**Saccharomyces cerevisiae Proteasome chaperone 1 (PBA1) [Q05778]**

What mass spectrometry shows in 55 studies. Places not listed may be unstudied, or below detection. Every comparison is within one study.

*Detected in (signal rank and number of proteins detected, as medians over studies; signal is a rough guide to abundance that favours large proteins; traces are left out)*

- cultured cells | #1700 of 3600 (51 studies, middle half 1500 to 2100)
- colonies | #1500 of 2500 (1 study)
- meiotic cells | #1500 of 2600 (1 study)

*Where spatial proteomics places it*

- cytosol | yeast cells

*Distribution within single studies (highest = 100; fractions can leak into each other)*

- fractions of cultured cells: cytosol 100, 3,000 g pellet 29, 1,000 g pellet 29, 12,000 g pellet 25, down to 78,000 g pellet 10

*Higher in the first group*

- wild-type Saccharomyces cerevisiae cells grown in SCD medium; tunicamycin (4 h) vs untreated: 2-fold (n=4)
- wild-type Saccharomyces cerevisiae cells grown in SCD medium; tunicamycin (4 h) vs untreated, in rpn4 deletion cells: 1.7-fold (n=4)
- Saccharomyces cerevisiae cells; 37 °C for 60 min vs 25 °C, Hsf1-depleted Msn2/4-deleted cells: 3.8-fold (n=3)
- Saccharomyces cerevisiae cells; Hsf1 depletion with Msn2/Msn4 deletion vs wild type, at 37 °C for 60 min: 2.6-fold (n=3)
- whole-cell homogenate of Saccharomyces cerevisiae (strain SSY122) cells grown in SCD medium; 8 mM DTT (2 h) vs untreated: 1.9-fold (n=3)
- whole-cell homogenate of Saccharomyces cerevisiae (strain SSY122) cells grown in SCD medium; 2 ug/ml tunicamycin (3 h) vs untreated: 1.7-fold (n=3)
- Saccharomyces cerevisiae cells; ethanol vs glucose as carbon source, wild type: 1.5-fold (n=4)